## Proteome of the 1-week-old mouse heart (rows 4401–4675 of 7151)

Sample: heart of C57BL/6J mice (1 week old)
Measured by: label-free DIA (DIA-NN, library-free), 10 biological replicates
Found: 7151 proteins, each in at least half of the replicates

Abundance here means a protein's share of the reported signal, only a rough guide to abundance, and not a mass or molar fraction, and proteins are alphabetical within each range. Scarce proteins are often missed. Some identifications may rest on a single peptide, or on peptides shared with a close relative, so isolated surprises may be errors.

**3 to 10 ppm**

| gene | accession | description |
| --- | --- | --- |
| 2410002F23Rik | Q3TE80 | RIKEN cDNA 2410002F23 gene |
| 4932415D10Rik | A0A1W2P6U8 | RIKEN cDNA 4932415D10 gene |
| Abca9 | Q8K449 | ATP-binding cassette sub-family A member 9 |
| Abcc1 | O35379 | Multidrug resistance-associated protein 1 |
| Abhd4 | Q8VD66 | (Lyso)-N-acylphosphatidylethanolamine lipase |
| Acsl4 | Q9QUJ7 | Long-chain-fatty-acid--CoA ligase 4 |
| Acsm3 | Q3UNX5 | Acyl-coenzyme A synthetase ACSM3, mitochondrial |
| Adissp | Q9D1K7 | Adipose-secreted signaling protein |
| Agfg2 | Q80WC7 | Arf-GAP domain and FG repeat-containing protein 2 |
| Ahsa2 | Q8N9S3 | Activator of 90 kDa heat shock protein ATPase homolog 2 |
| Akap13 | E9Q394 | A-kinase anchor protein 13 |
| Alg11 | Q3TZM9 | GDP-Man:Man(3)GlcNAc(2)-PP-Dol alpha-1,2-mannosyltransferase |
| Anapc5 | Q8BTZ4 | Anaphase-promoting complex subunit 5 |
| Ank1 | Q02357 | Ankyrin-1 |
| Ankhd1 | E9PUR0 | Ankyrin repeat and KH domain-containing 1 |
| Ankzf1 | Q80UU1 | tRNA endonuclease ANKZF1 |
| Armc6 | Q8BNU0 | Armadillo repeat-containing protein 6 |
| Armcx6 | Q8K3A6 | Protein ARMCX6 |
| Ash2l | Q91X20 | Set1/Ash2 histone methyltransferase complex subunit ASH2 |
| Aspdh | Q9DCQ2 | Aspartate dehydrogenase domain-containing protein |
| Atp6v1b1 | Q91YH6 | V-type proton ATPase subunit B, kidney isoform |
| Atp8a1 | P70704 | Phospholipid-transporting ATPase IA |
| Atxn7l3b | Q3UD01 | Ataxin-7-like protein 3B |
| B4galt1 | P15535 | Beta-1,4-galactosyltransferase 1 |
| Bet1 | O35623 | BET1 homolog |
| Btaf1 | E9QAE3 | B-TFIID TATA-box-binding protein-associated factor 1 |
| Cacna1c | Q01815 | Voltage-dependent L-type calcium channel subunit alpha-1C |
| Capn6 | O35646 | Calpain-6 |
| Casz1 | Q9CWL2 | Zinc finger protein castor homolog 1 |
| Cbl | P22682 | E3 ubiquitin-protein ligase CBL |
| Ccdc43 | Q9CR29 | Coiled-coil domain-containing protein 43 |
| Ccdc9 | Q8VC31 | Coiled-coil domain-containing protein 9 |
| Ccne2 | Q9Z238 | G1/S-specific cyclin-E2 |
| Ccnk | O88874 | Cyclin-K |
| Ccz1 | Q8C1Y8 | Vacuolar fusion protein CCZ1 homolog |
| Cemip2 | Q5FWI3 | Cell surface hyaluronidase |
| Cenpa | O35216 | Histone H3-like centromeric protein A |
| Ciao2a | Q9DCL2 | Cytosolic iron-sulfur assembly component 2A |
| Cks1b | P61025 | Cyclin-dependent kinases regulatory subunit 1 |
| Cnnm3 | Q32NY4 | Metal transporter CNNM3 |
| Cog1 | Q9Z160 | Conserved oligomeric Golgi complex subunit 1 |
| Cog4 | Q8R1U1 | Conserved oligomeric Golgi complex subunit 4 |
| Coq8b | Q566J8 | Atypical kinase COQ8B, mitochondrial |
| Cpe | Q00493 | Carboxypeptidase E |
| Cpeb4 | Q7TN98 | Cytoplasmic polyadenylation element-binding protein 4 |
| Csnk1g3 | Q8C4X2 | Casein kinase I isoform gamma-3 |
| Cthrc1 | Q9D1D6 | Collagen triple helix repeat-containing protein 1 |
| Ctr9 | Q62018 | RNA polymerase-associated protein CTR9 homolog |
| Ctsf | Q9R013 | Cathepsin F |
| Cul4b | A2A432 | Cullin-4B |
| Cwc22 | Q8C5N3 | Pre-mRNA-splicing factor CWC22 homolog |
| Cyp4b1 | Q64462 | Cytochrome P450 4B1 |
| Dapk3 | O54784 | Death-associated protein kinase 3 |
| Ddrgk1 | Q80WW9 | DDRGK domain-containing protein 1 |
| Ddx18 | Q8K363 | ATP-dependent RNA helicase DDX18 |
| Ddx50 | Q99MJ9 | ATP-dependent RNA helicase DDX50 |
| Decr2 | Q9WV68 | Peroxisomal 2,4-dienoyl-CoA reductase [(3E)-enoyl-CoA-producing] |
| Dennd10 | Q9D8N2 | DENN domain-containing protein 10 |
| Dgke | Q9R1C6 | Diacylglycerol kinase epsilon |
| Dhx36 | Q8VHK9 | ATP-dependent DNA/RNA helicase DHX36 |
| Dido1 | Q8C9B9 | Death-inducer obliterator 1 |
| Dnajc25 | A2ALW5 | DnaJ homolog subfamily C member 25 |
| Dnajc28 | Q8VCE1 | DnaJ homolog subfamily C member 28 |
| Dnajc30 | P59041 | DnaJ homolog subfamily C member 30, mitochondrial |
| Dnajc5 | P60904 | DnaJ homolog subfamily C member 5 |
| Dohh | Q99LN9 | Deoxyhypusine hydroxylase |
| Dpp8 | Q80YA7 | Dipeptidyl peptidase 8 |
| Dyrk1a | Q61214 | Dual specificity tyrosine-phosphorylation-regulated kinase 1A |
| Ecm1 | Q61508 | Extracellular matrix protein 1 |
| Efr3a | Q8BG67 | Protein EFR3 homolog A |
| Eipr1 | Q8K0G5 | EARP and GARP complex-interacting protein 1 |
| Elovl5 | Q8BHI7 | Very long chain fatty acid elongase 5 |
| Entpd2 | O55026 | Ectonucleoside triphosphate diphosphohydrolase 2 |
| Epb41l1 | Q9Z2H5 | Band 4.1-like protein 1 |
| Epn2 | Q8CHU3 | Epsin-2 |
| Erg | P81270 | Transcriptional regulator ERG |
| Esrra | O08580 | Steroid hormone receptor ERR1 |
| Fcsk | Q7TMC8 | L-fucose kinase |
| Fdx2 | Q9CPW2 | Ferredoxin-2, mitochondrial |
| Fuca2 | Q99KR8 | Plasma alpha-L-fucosidase |
| Fv4 | P11370 | Retrovirus-related Env polyprotein from Fv-4 locus |
| Gak | Q99KY4 | Cyclin-G-associated kinase |
| Galnt11 | Q921L8 | Polypeptide N-acetylgalactosaminyltransferase 11 |
| Gde1 | Q9JL56 | Glycerophosphodiester phosphodiesterase 1 |
| Gja3 | Q64448 | Gap junction alpha-3 protein |
| Gnai1 | B2RSH2 | Guanine nucleotide-binding protein G(i) subunit alpha-1 |
| Golga1 | Q9CW79 | Golgin subfamily A member 1 |
| Golim4 | Q8BXA1 | Golgi integral membrane protein 4 |
| Golm1 | Q91XA2 | Golgi membrane protein 1 |
| Gopc | Q8BH60 | Golgi-associated PDZ and coiled-coil motif-containing protein |
| Gosr2 | O35166 | Golgi SNAP receptor complex member 2 |
| Grin3a | A2AIR5 | Glutamate receptor ionotropic, NMDA 3A |
| Grwd1 | Q810D6 | Glutamate-rich WD repeat-containing protein 1 |
| Gsdmd | Q9D8T2 | Gasdermin-D |
| Gtf2e1 | Q9D0D5 | General transcription factor IIE subunit 1 |
| Gulp1 | Q8K2A1 | PTB domain-containing engulfment adapter protein 1 |
| Hebp1 | Q9R257 | Heme-binding protein 1 |
| Hectd3 | Q3U487 | E3 ubiquitin-protein ligase HECTD3 |
| Heg1 | E9Q7X6 | Protein HEG homolog 1 |
| Hemk2 | Q6SKR2 | Methyltransferase HEMK2 |
| Herc2 | Q4U2R1 | E3 ubiquitin-protein ligase HERC2 |
| Hif1an | Q8BLR9 | Hypoxia-inducible factor 1-alpha inhibitor |
| Hp | Q61646 | Haptoglobin |
| Hs2st1 | Q8R3H7 | Heparan sulfate 2-O-sulfotransferase 1 |
| Ibtk | Q6ZPR6 | Inhibitor of Bruton tyrosine kinase |
| Ica1 | P97411 | Islet cell autoantigen 1 |
| Icam1 | P13597 | Intercellular adhesion molecule 1 |
| Igf1r | Q60751 | Insulin-like growth factor 1 receptor |
| Ighv1-42 | A0A075B5V6 | Immunoglobulin heavy variable V1-42 |
| Ighv7-3 | A0A075B5R2 | Immunoglobulin heavy variable 7-3 |
| Ints1 | Q6P4S8 | Integrator complex subunit 1 |
| Irf2bp1 | Q8R3Y8 | Interferon regulatory factor 2-binding protein 1 |
| Kank1 | E9Q238 | KN motif and ankyrin repeat domains 1 |
| Kcnj5 | P48545 | G protein-activated inward rectifier potassium channel 4 |
| Kiaa1671 | Q8BRV5 | Uncharacterized protein KIAA1671 |
| Kif11 | Q6P9P6 | Kinesin-like protein KIF11 |
| Larp1b | F6U5V1 | La ribonucleoprotein 1B |
| Las1l | A2BE28 | Ribosomal biogenesis protein LAS1L |
| Leo1 | Q5XJE5 | RNA polymerase-associated protein LEO1 |
| Lipa | Q9Z0M5 | Lysosomal acid lipase/cholesteryl ester hydrolase |
| Lrrc4b | P0C192 | Leucine-rich repeat-containing protein 4B |
| Lyar | Q08288 | Cell growth-regulating nucleolar protein |
| Mad1l1 | Q9WTX8 | Mitotic spindle assembly checkpoint protein MAD1 |
| Magi1 | Q6RHR9 | Membrane-associated guanylate kinase, WW and PDZ domain-containing protein 1 |
| Magi2 | Q9WVQ1 | Membrane-associated guanylate kinase, WW and PDZ domain-containing protein 2 |
| Magi3 | Q9EQJ9 | Membrane-associated guanylate kinase, WW and PDZ domain-containing protein 3 |
| Map3k12 | Q60700 | Mitogen-activated protein kinase kinase kinase 12 |
| Map3k5 | O35099 | Mitogen-activated protein kinase kinase kinase 5 |
| Mdc1 | Q5PSV9 | Mediator of DNA damage checkpoint protein 1 |
| Mdk | P12025 | Midkine |
| Med10 | Q9CXU0 | Mediator of RNA polymerase II transcription subunit 10 |
| Mindy1 | Q76LS9 | Ubiquitin carboxyl-terminal hydrolase MINDY-1 |
| Mlxipl | Q99MZ3 | Carbohydrate-responsive element-binding protein |
| Morf4l1 | P60762 | Mortality factor 4-like protein 1 |
| Mospd2 | Q9CWP6 | Motile sperm domain-containing protein 2 |
| Mre11 | Q61216 | Double-strand break repair protein MRE11 |
| Mrpl52 | Q9D0Y8 | Large ribosomal subunit protein mL52 |
| Msto1 | Q2YDW2 | Protein misato homolog 1 |
| Mt1 | P02802 | Metallothionein-1 |
| Mta3 | Q924K8 | Metastasis-associated protein MTA3 |
| Mtmr9 | Q9Z2D0 | Myotubularin-related protein 9 |
| Mvk | Q9R008 | Mevalonate kinase |
| Myo6 | Q64331 | Unconventional myosin-VI |
| Myo7b | Q99MZ6 | Unconventional myosin-VIIb |
| Naa38 | Q9D2U5 | N-alpha-acetyltransferase 38, NatC auxiliary subunit |
| Nbr1 | P97432 | Next to BRCA1 gene 1 protein |
| Ncaph2 | Q8BSP2 | Condensin-2 complex subunit H2 |
| Ndc1 | Q8VCB1 | Nucleoporin NDC1 |
| Nedd1 | P33215 | Protein NEDD1 |
| Nelfcd | Q922L6 | Negative elongation factor D |
| Nhlrc3 | Q8CCH2 | NHL repeat-containing protein 3 |
| Nlgn2 | Q69ZK9 | Neuroligin-2 |
| Nol7 | Q9D7Z3 | U3 small nucleolar RNA-associated protein NOL7 |
| Nol9 | Q3TZX8 | Polynucleotide 5'-hydroxyl-kinase NOL9 |
| Nova2 | A0A1W2P872 | RNA-binding protein Nova-2 |
| Ntrk3 | Q6VNS1 | NT-3 growth factor receptor |
| Nudt16 | Q6P3D0 | U8 snoRNA-decapping enzyme |
| Osbpl2 | Q8BX94 | Oxysterol-binding protein-related protein 2 |
| Oxr1 | Q4KMM3 | Oxidation resistance protein 1 |
| Pak1ip1 | Q9DCE5 | p21-activated protein kinase-interacting protein 1 |
| Pals1 | Q9JLB2 | Protein PALS1 |
| Pank1 | Q8K4K6 | Pantothenate kinase 1 |
| Paqr9 | Q6TCG2 | Membrane progesterone receptor epsilon |
| Parp9 | Q8CAS9 | Protein mono-ADP-ribosyltransferase PARP9 |
| Pcid2 | Q8BFV2 | PCI domain-containing protein 2 |
| Pde1c | Q64338 | Dual specificity calcium/calmodulin-dependent 3',5'-cyclic nucleotide phosphodiesterase 1C |
| Pdpk1 | Q9Z2A0 | 3-phosphoinositide-dependent protein kinase 1 |
| Pdxk | Q8K183 | Pyridoxal kinase |
| Pes1 | Q9EQ61 | Pescadillo homolog |
| Pgs1 | Q8BHF7 | CDP-diacylglycerol--glycerol-3-phosphate 3-phosphatidyltransferase, mitochondrial |
| Phka1 | P18826 | Phosphorylase b kinase regulatory subunit alpha, skeletal muscle isoform |
| Pik3r1 | P26450 | Phosphatidylinositol 3-kinase regulatory subunit alpha |
| Pkp4 | Q68FH0 | Plakophilin-4 |
| Plcd3 | Q8K2J0 | 1-phosphatidylinositol 4,5-bisphosphate phosphodiesterase delta-3 |
| Plekha6 | Q7TQG1 | Pleckstrin homology domain-containing family A member 6 |
| Plekhh2 | Q8C115 | Pleckstrin homology domain-containing family H member 2 |
| Plvap | Q91VC4 | Plasmalemma vesicle-associated protein |
| Plxna1 | P70206 | Plexin-A1 |
| Plxnd1 | Q3UH93 | Plexin-D1 |
| Pm20d2 | A3KG59 | Xaa-Arg dipeptidase |
| Pogz | Q8BZH4 | Pogo transposable element with ZNF domain |
| Polb | Q8K409 | DNA polymerase beta |
| Pold1 | P52431 | DNA polymerase delta catalytic subunit |
| Pold2 | O35654 | DNA polymerase delta subunit 2 |
| Polr2h | Q923G2 | DNA-directed RNA polymerases I, II, and III subunit RPABC3 |
| Ppil3 | Q9D6L8 | Peptidyl-prolyl cis-trans isomerase-like 3 |
| Ppp1r8 | Q8R3G1 | Nuclear inhibitor of protein phosphatase 1 |
| Ppp2r3a | B2RXC8 | 3222402P14Rik protein |
| Ppp6r2 | Q8R3Q2 | Serine/threonine-protein phosphatase 6 regulatory subunit 2 |
| Ptn | P63089 | Pleiotrophin |
| Ptpn9 | O35239 | Tyrosine-protein phosphatase non-receptor type 9 |
| Ptprf | A2A8L5 | Receptor-type tyrosine-protein phosphatase F |
| Rab3ip | Q68EF0 | Rab-3A-interacting protein |
| Rabep1 | O35551 | Rab GTPase-binding effector protein 1 |
| Rad50 | P70388 | DNA repair protein RAD50 |
| Rap2b | P61226 | Ras-related protein Rap-2b |
| Rbm27 | Q5SFM8 | RNA-binding protein 27 |
| Rcor1 | Q8CFE3 | REST corepressor 1 |
| Retreg1 | Q8VE91 | Reticulophagy regulator 1 |
| Rgs6 | Q9Z2H2 | Regulator of G-protein signaling 6 |
| Ripk1 | Q60855 | Receptor-interacting serine/threonine-protein kinase 1 |
| Ripk3 | Q9QZL0 | Receptor-interacting serine/threonine-protein kinase 3 |
| Ripor1 | Q68FE6 | Rho family-interacting cell polarization regulator 1 |
| Rmdn3 | Q3UJU9 | Regulator of microtubule dynamics protein 3 |
| Rmnd5a | Q80YQ8 | E3 ubiquitin-protein ligase RMND5A |
| Rnaseh2b | Q80ZV0 | Ribonuclease H2 subunit B |
| Rnaseh2c | Q9CQ18 | Ribonuclease H2 subunit C |
| Rnf181 | Q9CY62 | E3 ubiquitin-protein ligase RNF181 |
| Rnf214 | Q8BFU3 | RING finger protein 214 |
| Rnf40 | Q3U319 | E3 ubiquitin-protein ligase BRE1B |
| Rp2 | Q9EPK2 | Protein XRP2 |
| Rpap3 | Q9D706 | RNA polymerase II-associated protein 3 |
| Rpf2 | Q9JJ80 | Ribosome production factor 2 homolog |
| Rptn | P97347 | Repetin |
| Rrp12 | Q6P5B0 | RRP12-like protein |
| Sash1 | P59808 | SAM and SH3 domain-containing protein 1 |
| Sco2 | Q8VCL2 | Protein SCO2 homolog, mitochondrial |
| Scrn1 | Q9CZC8 | Secernin-1 |
| Sh3bp1 | P55194 | SH3 domain-binding protein 1 |
| Slc11a2 | P49282 | Natural resistance-associated macrophage protein 2 |
| Slc20a2 | Q80UP8 | Sodium-dependent phosphate transporter 2 |
| Slc9a6 | A1L3P4 | Sodium/hydrogen exchanger 6 |
| Smarcd3 | Q6P9Z1 | SWI/SNF-related matrix-associated actin-dependent regulator of chromatin subfamily D member 3 |
| Smpd1 | Q04519 | Sphingomyelin phosphodiesterase |
| Smug1 | Q6P5C5 | Single-strand selective monofunctional uracil DNA glycosylase |
| Snap47 | Q8R570 | Synaptosomal-associated protein 47 |
| Snx7 | Q9CY18 | Sorting nexin-7 |
| Sort1 | Q6PHU5 | Sortilin |
| Specc1 | Q5SXY1 | Cytospin-B |
| Srek1 | Q8BZX4 | Splicing regulatory glutamine/lysine-rich protein 1 |
| Srgap2 | Q91Z67 | SLIT-ROBO Rho GTPase-activating protein 2 |
| Stn1 | Q8K2X3 | CST complex subunit STN1 |
| Strbp | Q91WM1 | Spermatid perinuclear RNA-binding protein |
| Stx16 | Q8BVI5 | Syntaxin-16 |
| Stx18 | Q8VDS8 | Syntaxin-18 |
| Sun1 | Q9D666 | SUN domain-containing protein 1 |
| Tarbp2 | P97473 | RISC-loading complex subunit TARBP2 |
| Tbc1d22a | Q8R5A6 | TBC1 domain family member 22A |
| Tbc1d5 | Q80XQ2 | TBC1 domain family member 5 |
| Tex10 | Q3URQ0 | Testis-expressed protein 10 |
| Tfeb | Q9R210 | Transcription factor EB |
| Tgoln1 | Q62313 | Trans-Golgi network integral membrane protein 1 |
| Thbs3 | Q05895 | Thrombospondin-3 |
| Tmem254 | P0DN89 | Transmembrane protein 254 |
| Tpx2 | A2APB8 | Targeting protein for Xklp2 |
| Trafd1 | Q3UDK1 | TRAF-type zinc finger domain-containing protein 1 |
| Trip13 | Q3UA06 | Pachytene checkpoint protein 2 homolog |
| Trir | Q9D735 | Telomerase RNA component interacting RNase |
| Trrap | Q80YV3 | Transformation/transcription domain-associated protein |
| Ube4a | E9Q735 | Ubiquitin conjugation factor E4 A |
| Ubr2 | Q6WKZ8 | E3 ubiquitin-protein ligase UBR2 |
| Ubr7 | Q8BU04 | Putative E3 ubiquitin-protein ligase UBR7 |
| Uck1 | P52623 | Uridine-cytidine kinase 1 |
| Uhrf1 | Q8VDF2 | E3 ubiquitin-protein ligase UHRF1 |
| Unc45a | Q99KD5 | Protein unc-45 homolog A |
| Uqcc4 | Q6RUT7 | Ubiquinol-cytochrome c reductase complex assembly factor 4 |
| Urm1 | Q9D2P4 | Ubiquitin-related modifier 1 |
| Use1 | Q9CQ56 | Vesicle transport protein USE1 |
| Usp46 | P62069 | Ubiquitin carboxyl-terminal hydrolase 46 |
| Vamp2 | P63044 | Vesicle-associated membrane protein 2 |
| Vars2 | Q3U2A8 | Valine--tRNA ligase, mitochondrial |
| Vps33b | P59016 | Vacuolar protein sorting-associated protein 33B |
| Vps37c | Q8R105 | Vacuolar protein sorting-associated protein 37C |
| Vps52 | Q8C754 | Vacuolar protein sorting-associated protein 52 homolog |
| Washc1 | Q8VDD8 | WASH complex subunit 1 |
| Wdr12 | Q9JJA4 | Ribosome biogenesis protein WDR12 |
| Wdr33 | Q8K4P0 | pre-mRNA 3' end processing protein WDR33 |
| Wdr45b | Q9CR39 | WD repeat domain phosphoinositide-interacting protein 3 |
| Xpot | Q9CRT8 | Exportin-T |
| Zc3h14 | Q8BJ05 | Zinc finger CCCH domain-containing protein 14 |
| Zc3h7b | F8VPP8 | Zinc finger CCCH type-containing 7B |
| Zc3hc1 | Q80YV2 | Zinc finger C3HC-type protein 1 |
| Zfand1 | Q8BFR6 | AN1-type zinc finger protein 1 |
| Zfyve21 | Q8VCM3 | Zinc finger FYVE domain-containing protein 21 |
| Znf22 | Q9ERU3 | Zinc finger protein 22 |